# murAB (UDP-N-acetylglucosamine 1-carboxyvinyltransferase 2) in Bacillus subtilis

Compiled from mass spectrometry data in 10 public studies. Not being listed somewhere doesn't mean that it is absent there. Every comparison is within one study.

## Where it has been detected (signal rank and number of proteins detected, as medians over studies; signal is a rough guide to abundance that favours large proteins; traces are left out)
- spores	#470 of 1500 (2 studies, 350 to 590)
- pellicle biofilm	#680 of 2500 (1 study)
- cultured cells	#610 of 1700 (6 studies, 460 to 810)
- spores and germinating cells	#620 of 1500 (1 study)

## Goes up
- 30 min at 54 °C vs before heat shock, ymcA deletion, in Bacillus subtilis cultures grown in LB medium at 37 °C: 1.8× (n=3)
- transition phase vs late exponential phase, (p)ppGpp0 ymcA double mutant, in Bacillus subtilis 168 cells grown in LB: 2.5× (n=4)

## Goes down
- ymcA deletion vs (p)ppGpp0 parent, late exponential phase, in Bacillus subtilis 168 cells grown in LB: 2.1× (n=4)